**Proteome of soybean radicles from seeds germinated on water (1 to 278 of 3058)**

Soybean (Glycine max) seeds were surface-sterilized and germinated on water-saturated filter paper for 3 days at 25 °C in darkness. The emerging radicles (embryonic roots) were then harvested and ground for protein extraction. These water-imbibed radicles serve as the untreated reference in a study of how calcium chloride affects radicle protrusion.

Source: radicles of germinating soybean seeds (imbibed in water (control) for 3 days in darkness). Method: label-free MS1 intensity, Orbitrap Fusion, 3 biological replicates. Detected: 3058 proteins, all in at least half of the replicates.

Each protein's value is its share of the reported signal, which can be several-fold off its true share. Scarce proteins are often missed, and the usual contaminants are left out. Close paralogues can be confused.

Rank	Gene	Name	Amount (%)
1	C6T488	Kunitz trypsin inhibitor	5.7
2	Lx3	Lipoxygenase	2.2
3	B3TDK4	Lipoxygenase	2
4	LOC100783902	Glyceraldehyde-3-phosphate dehydrogenase	1.6
5	GLYMA_17G186600	Elongation factor 1-alpha	1.6
6	LOC547643	Methionine synthase	1.6
7	LOXB1	Lipoxygenase	1.3
8	LOC100777767	Uncharacterized protein	1.3
9	LOC100804251	Tr-type G domain-containing protein	1.2
10	GLYMA_17G019300	Amine oxidase	1.1
11	LOX1.4	Seed linoleate 9S-lipoxygenase	1
12	F8SMB9	Adenosylhomocysteinase	0.92
13	GLYMA_14G189400	Fructose-bisphosphate aldolase	0.9
14	GLYMA_11G098700	Peptidyl-prolyl cis-trans isomerase	0.86
15	CG-1	Beta-conglycinin alpha' subunit	0.84
16	LOC100781142	Actin	0.83
17	LOC100811084	phosphopyruvate hydratase	0.79
18	LOC100797948	ATP synthase subunit beta	0.65
19	LOX2	Lipoxygenase	0.61
20	CYP2	Peptidyl-prolyl cis-trans isomerase 2	0.59
21	LOC100787994	S-adenosylmethionine synthase	0.59
22	GRP	Glycine-rich RNA-binding protein	0.57
23	LOC100811402	Malate dehydrogenase	0.52
24	Q38IW8	Triosephosphate isomerase	0.51
25	ATPA	ATP synthase subunit alpha, mitochondrial	0.5
26	LOC100779764	Large ribosomal subunit protein uL4 C-terminal domain-containing protein	0.49
27	HSP90-1	HSP90-1	0.49
28	LOC100809384	Uncharacterized protein	0.47
29	GLYMA_08G165400	Phosphoglycerate kinase	0.47
30	LOC100790112	UTP--glucose-1-phosphate uridylyltransferase	0.45
31	GLYMA_20G233000	Seed maturation protein PM34	0.44
32	LOC100786618	Late embryogenesis abundant protein ECP63-like domain-containing protein	0.43
33	GLYMA_05G219400	ER-binding immunoglobulin protein BiP4	0.43
34	LOC100788687	Protein disulfide-isomerase	0.42
35	Mdh1	Malate dehydrogenase	0.38
36	LOC100818544	Chaperonin CPN60-2, mitochondrial	0.38
37	C6T898	Tubulin alpha chain	0.38
38	PGMPM10	51 kDa seed maturation protein	0.38
39	LOC100805318	40S ribosomal protein SA	0.37
40	LOC100789942	ADP/ATP translocase	0.36
41	LOC100817318	Non-specific lipid-transfer protein	0.35
42	LOC100801918	Alcohol dehydrogenase 1	0.35
43	LOC100789420	Cupin type-1 domain-containing protein	0.33
44	GLYMA_09G192800	Peroxiredoxin	0.33
45	GLYMA_04G193500	Glyceraldehyde-3-phosphate dehydrogenase	0.32
46	LOC100778205	Uncharacterized protein	0.32
47	C6TDL5	Uncharacterized protein	0.31
48	LOC100806786	50S ribosomal protein L3	0.3
49	GLYMA_02G047800	40S ribosomal protein S4	0.3
50	E9KNA4	SGF14h	0.29
51	GLYMA_13G237700	Maturation protein pPM32	0.29
52	LOC100820616	Peroxiredoxin	0.29
53	LOC100815850	Small ribosomal subunit protein uS7 domain-containing protein	0.29
54	LOC100777674	RuBisCO large subunit-binding protein subunit beta, chloroplastic	0.29
55	LOC100791603	Cell division cycle protein 48 homolog	0.28
56	LOC100809096	Small ribosomal subunit protein uS5	0.28
57	PM30	Seed maturation protein PM30	0.28
58	LOC100815417	Serine hydroxymethyltransferase	0.27
59	GLYMA_11G146300	60S ribosomal protein L12	0.27
60	LOC100786735	RNA helicase	0.27
61	GLYMA_03G242900	Superoxide dismutase	0.26
62	LOC100499665	40S ribosomal protein S14	0.26
63	LOC100777627	Translation elongation factor EF1B beta/delta subunit guanine nucleotide exchange domain-containing protein	0.25
64	LOC100813273	40S ribosomal protein S3a	0.25
65	LOC100803962	UDP-glucose 6-dehydrogenase	0.25
66	LOC100785429	Elongation factor 1-alpha	0.25
67	LOC100800747	KH type-2 domain-containing protein	0.24
68	TENA_E	Probable bifunctional TENA-E protein	0.24
69	SS	Sucrose synthase	0.24
70	GLYMA_03G132700	glucan endo-1,3-beta-D-glucosidase	0.24
71	ANNEXIN	Annexin	0.23
72	LOC100779904	Histone H4	0.23
73	LOC100795412	Peroxidase	0.23
74	LOC100806471	RuBisCO large subunit-binding protein subunit alpha, chloroplastic	0.23
75	LOC100779969	SHSP domain-containing protein	0.23
76	GLYMA_07G020000	Ribosomal protein L30 ferredoxin-like fold domain-containing protein	0.23
77	LOC100807342	Glyceraldehyde-3-phosphate dehydrogenase	0.23
78	Q39839	Nucleoside diphosphate kinase 1	0.22
79	LOC100787058	Tubulin alpha chain	0.22
80	GLYMA_14G219300	Tubulin beta chain	0.22
81	P29531	P24 oleosin isoform B	0.22
82	LOC100500043	50S ribosomal protein L23, chloroplastic	0.22
83	LOC100810611	Large ribosomal subunit protein uL6 alpha-beta domain-containing protein	0.22
84	EF1BGAMMA3	EF1Bgamma class glutathione S-transferase	0.22
85	LOC100794734	2,3-bisphosphoglycerate-independent phosphoglycerate mutase	0.22
86	LOC100813658	Ig-like domain-containing protein	0.21
87	LOC100808230	Cytosol aminopeptidase domain-containing protein	0.21
88	LOC100814192	fructokinase	0.21
89	LOC100305587	40S ribosomal protein S19	0.21
90	LOC100819739	CCT-theta	0.2
91	LOC100778668	Histone H2B	0.2
92	LOC100814039	Heat shock 70 kDa protein, mitochondrial	0.2
93	LOC100777196	Uncharacterized protein	0.2
94	VSPB	Stem 31 kDa glycoprotein	0.2
95	GLYMA_10G067500	monodehydroascorbate reductase (NADH)	0.19
96	LOC100796117	Malic enzyme	0.19
97	GLYMA_07G198600	40S ribosomal protein S6	0.19
98	LOC100797805	T-complex protein 1 subunit beta	0.19
99	LOC100818028	transketolase	0.19
100	LOC100306021	ADP-ribosylation factor	0.18
101	GLYMA_12G064000	Uncharacterized protein	0.18
102	GAD	Glutamate decarboxylase	0.18
103	GLYMA_05G052300	Ribosomal protein S13	0.18
104	LOC100777482	60S acidic ribosomal protein P0	0.18
105	LOC100784101	Large ribosomal subunit protein uL6 N-terminal domain-containing protein	0.18
106	GLYMA_14G211000	Isocitrate dehydrogenase	0.18
107	LOC732637	Lea protein	0.18
108	LOC100305645	Putative ribosomal protein S15	0.18
109	LOC100777770	S-adenosylmethionine synthase	0.18
110	GLYMA_09G070300	Aldehyde dehydrogenase family 7 member A1	0.17
111	GLYMA_02G222400	Fructose-bisphosphate aldolase	0.17
112	GLYMA_14G195000	Asparagine synthetase [glutamine-hydrolyzing]	0.17
113	LOC100787686	Cytosol aminopeptidase domain-containing protein	0.17
114	EU4	Urease	0.16
115	LOC100802766	Ribonuclease	0.16
116	LOC100306699	60S ribosomal protein L23	0.16
117	D7EYG6	V-H(+)-ATPase subunit A	0.16
118	LOC100780166	phosphoglucomutase (alpha-D-glucose-1,6-bisphosphate-dependent)	0.16
119	DRR1	Dirigent protein	0.16
120	LOC100814088	Vacuolar proton pump subunit B	0.16
121	LOC100805957	60S ribosomal protein L13	0.16
122	LOC100811946	T-complex protein 1 subunit zeta	0.16
123	KTI-2	Kunitz trypsin protease inhibitor	0.16
124	GmCHR5	Chalcone reductase	0.16
125	C6T514	40S ribosomal protein S8	0.16
126	ELF1B	Translation elongation factor EF1B beta/delta subunit guanine nucleotide exchange domain-containing protein	0.16
127	LOC100500164	Large ribosomal subunit protein uL15/eL18 domain-containing protein	0.16
128	BADH1	Betaine aldehyde dehydrogenase	0.15
129	LOC100306357	40S ribosomal protein S28	0.15
130	GAPC1	Glyceraldehyde-3-phosphate dehydrogenase	0.15
131	LOC100813370	T-complex protein 1 subunit gamma	0.15
132	LOC100794803	Aconitate hydratase	0.15
133	LOC100500093	40S ribosomal protein S12	0.15
134	LOC100788978	Poly [ADP-ribose] polymerase	0.15
135	LOC100306570	Glutathione peroxidase	0.15
136	APx2	Ascorbate peroxidase 2	0.15
137	AAT	Aspartate aminotransferase	0.15
138	LOC100812386	60S ribosomal protein L11	0.15
139	LOC100795875	Uncharacterized protein	0.15
140	LOC100796543	RRM domain-containing protein	0.15
141	LOC100818130	T-complex protein 1 subunit alpha	0.15
142	LOC100798067	Phosphatidylethanolamine-binding protein	0.15
143	cct-d	T-complex protein 1 subunit delta	0.14
144	LOC100305550	Ribosomal protein	0.14
145	LOC100305705	Histone H2A	0.14
146	GLYMA_03G056000	Uncharacterized protein	0.14
147	GLYMA_10G224200	40S ribosomal protein S18	0.14
148	LOC100527911	40S ribosomal protein S16	0.14
149	LOC100776102	STI1 domain-containing protein	0.14
150	LOC100813605	GTP-binding nuclear protein	0.14
151	GLYMA_10G293800	Formate--tetrahydrofolate ligase	0.14
152	GLYMA_03G207500	60S ribosomal protein L21	0.13
153	GLYMA_13G144800	Adenosine kinase	0.13
154	ALDH2B8	aldehyde dehydrogenase (NAD(+))	0.13
155	apx1	Ascorbate peroxidase	0.13
156	LOC100800698	Stromal 70 kDa heat shock-related protein, chloroplastic	0.13
157	LOC100527731	Bet v I/Major latex protein domain-containing protein	0.13
158	LOC100808592	Large ribosomal subunit protein eL14 domain-containing protein	0.13
159	LOC100500108	60S ribosomal protein L18a	0.13
160	GLYMA_02G014000	protein disulfide-isomerase	0.13
161	RPS11	Small ribosomal subunit protein uS17	0.13
162	GLYMA_13G362800	DUF642 domain-containing protein	0.13
163	LOC100786617	Clathrin heavy chain	0.13
164	LOC100795745	ATP citrate synthase	0.13
165	LOC100819609	60S ribosomal protein L7a	0.13
166	LOC100786189	Large ribosomal subunit protein uL18 C-terminal eukaryotes domain-containing protein	0.13
167	LOC100797606	Formate dehydrogenase, mitochondrial	0.13
168	J7EPL5	Ketol-acid reductoisomerase	0.13
169	LOC100817323	T-complex protein 1 subunit epsilon	0.12
170	LOC100527579	Ubiquitin-like domain-containing protein	0.12
171	LOC100776777	Acetyl-CoA C-acetyltransferase	0.12
172	KTI-3	Putative Kunitz trypsin protease inhibitor	0.12
173	B0M197	Peroxisomal voltage-dependent anion-selective channel protein	0.12
174	GLYMA_02G120900	UDP-arabinopyranose mutase	0.12
175	LOC100788043	Leghemoglobin reductase	0.12
176	ADF1	Actin depolymerizing factor 1	0.12
177	LOC100794235	Methanethiol oxidase	0.12
178	LOC100796147	Proteasome subunit alpha type	0.12
179	TCTP	Translationally-controlled tumor protein homolog	0.12
180	LOC100789909	UDP-glucose 4,6-dehydratase	0.12
181	LOC100800863	Pyrophosphate--fructose 6-phosphate 1-phosphotransferase subunit alpha	0.11
182	LOC100796094	DUF642 domain-containing protein	0.11
183	GLYMA_13G199800	Annexin	0.11
184	LOC100527246	60S ribosomal protein L27	0.11
185	LOC547931	Beta-amylase	0.11
186	GLYMA_01G222100	Plectin/eS10 N-terminal domain-containing protein	0.11
187	Gm	Protein disulfide-isomerase	0.11
188	C6T4C0	EF-hand domain-containing protein	0.11
189	LOC100810476	glycine--tRNA ligase	0.11
190	LOC100781302	ERBB-3 BINDING PROTEIN 1	0.11
191	C6T017	Large ribosomal subunit protein uL6 alpha-beta domain-containing protein	0.11
192	GLYMA_14G044100	Small ribosomal subunit protein uS10 domain-containing protein	0.11
193	LOC100305777	Uncharacterized protein	0.11
194	LOC100780377	oligopeptidase A	0.1
195	LOC100789137	Fibrillarin	0.1
196	LOC100499625	Aconitate hydratase	0.1
197	LOC100306228	Knottins-like domain-containing protein	0.1
198	LOC100305847	Uncharacterized protein	0.1
199	LOC100499848	Bet v I/Major latex protein domain-containing protein	0.1
200	rbcL	Ribulose bisphosphate carboxylase large chain	0.1
201	LOC100499846	Uncharacterized protein	0.1
202	LOC100790371	Pyruvate kinase	0.1
203	LOC100801791	NADP-dependent oxidoreductase domain-containing protein	0.099
204	C6SWV6	40S ribosomal protein S27	0.099
205	LOC100786828	Large ribosomal subunit protein uL4 C-terminal domain-containing protein	0.099
206	LOC100810258	allantoinase	0.098
207	LOC100811209	Uncharacterized protein	0.098
208	LOC100790356	Heat shock 70 kDa protein	0.098
209	LOC100499937	40S ribosomal protein S21	0.098
210	PAA1	Proteasome subunit alpha type	0.097
211	LOC100779947	5-methyltetrahydropteroyltriglutamate--homocysteine S-methyltransferase	0.097
212	GLYMA_08G230100	Bet v I/Major latex protein domain-containing protein	0.097
213	LOC100784862	T-complex protein 1 subunit eta	0.096
214	C6SW17	40S ribosomal protein S25	0.096
215	GLYMA_13G189500	Cysteine proteinase inhibitor	0.095
216	LOC100796103	6-phosphogluconate dehydrogenase, decarboxylating	0.094
217	GLYMA_03G150600	Elongation factor Tu	0.094
218	C6T193	Uncharacterized protein	0.094
219	LOC100819937	Peroxidase	0.094
220	C6TGZ9	Actin	0.093
221	C6SZ00	Large ribosomal subunit protein eL24	0.092
222	GLYMA_13G288100	Bifunctional inhibitor/plant lipid transfer protein/seed storage helical domain-containing protein	0.091
223	GLYMA_08G200000	Acid phosphatase	0.091
224	LOC100499632	Eukaryotic translation initiation factor 5A	0.091
225	LOC100807615	Pyruvate kinase	0.091
226	LOC100803691	H(+)-exporting diphosphatase	0.09
227	LOC100807267	Uncharacterized protein	0.09
228	LOC100788996	KOW domain-containing protein	0.09
229	LOC100803033	20 kDa chaperonin, chloroplastic	0.09
230	LOC100499978	Ribosomal protein L13a	0.089
231	O22117	Phosphoenolpyruvate carboxylase	0.089
232	LOC100798235	Tripeptidyl-peptidase 2	0.088
233	GLYMA_09G004300	Lactoylglutathione lyase	0.088
234	LOC100305544	60S ribosomal protein L22-2	0.086
235	LOC100797925	Pyrophosphate--fructose 6-phosphate 1-phosphotransferase subunit beta	0.085
236	GLYMA_05G152000	Adenosylhomocysteinase	0.085
237	LOC100800659	Alpha-1,4 glucan phosphorylase	0.084
238	LOC100797704	Actin	0.084
239	LOC100802236	Calnexin homolog	0.083
240	LOC100306364	CBS domain-containing protein	0.083
241	LOC100799108	Proteasome subunit alpha type	0.082
242	Q9AVK8	Allergen Gly m Bd 28K	0.082
243	LOC100781537	RanBD1 domain-containing protein	0.082
244	LOC100527036	40S ribosomal protein S17	0.082
245	GLYMA_19G190900	phosphopyruvate hydratase	0.082
246	C6SZC2	40S ribosomal protein S23	0.081
247	MP2	Late embryongenesis abundant protein	0.081
248	LOC100818263	KOW domain-containing protein	0.08
249	LOC100816984	Dehydrin	0.08
250	LOC100796195	Clp R domain-containing protein	0.08
251	GS1alpha	Glutamine synthetase	0.08
252	LOC100306184	ATP synthase subunit d, mitochondrial	0.079
253	LOC100785490	Superoxide dismutase	0.079
254	LOC100499921	Ribosomal eL28/Mak16 domain-containing protein	0.078
255	LOC100819264	D-3-phosphoglycerate dehydrogenase	0.078
256	LOC100527680	40S ribosomal protein S7	0.077
257	LOC100790481	Proteasome subunit alpha type	0.077
258	LOC100777553	mitochondrial processing peptidase	0.077
259	GLYMA_08G211700	Phospholipase D	0.076
260	BADH2	Betaine aldehyde dehydrogenase	0.076
261	LOC100815506	Nucleolar protein 56	0.076
262	GLYMA_06G078700	Oleosin	0.075
263	CHI1A	Chalcone--flavanone isomerase 1A	0.075
264	GLYMA_19G063400	Oleosin	0.074
265	GLYMA_05G000700	Pyruvate kinase	0.074
266	C6TBI1	lactoylglutathione lyase	0.074
267	C6THN1	Guanosine nucleotide diphosphate dissociation inhibitor	0.074
268	LOC100499879	Thioredoxin	0.073
269	GLYMA_02G302500	Histidine kinase/HSP90-like ATPase domain-containing protein	0.073
270	GLYMA_11G030100	EF-hand domain-containing protein	0.073
271	HSP90-2	HSP90-2	0.072
272	C6SY42	Translation elongation factor EF1B beta/delta subunit guanine nucleotide exchange domain-containing protein	0.072
273	GLYMA_12G182800	Uncharacterized protein	0.072
274	LOC100811577	aspartate--tRNA ligase	0.071
275	LOC100793551	Proteasome subunit beta	0.071
276	GLYMA_13G130900	Uncharacterized protein	0.071
277	GmPM13	Ca+2-binding EF hand protein	0.071
278	LOC100807439	Uncharacterized protein	0.07

Kunitz trypsin inhibitor and several lipoxygenases rank at the top, alongside glycolytic enzymes, elongation factor 1-alpha and methionine synthase. Seed-derived proteins such as beta-conglycinin, seed maturation protein PM34 and a late embryogenesis abundant protein are still detected at this early stage of germination.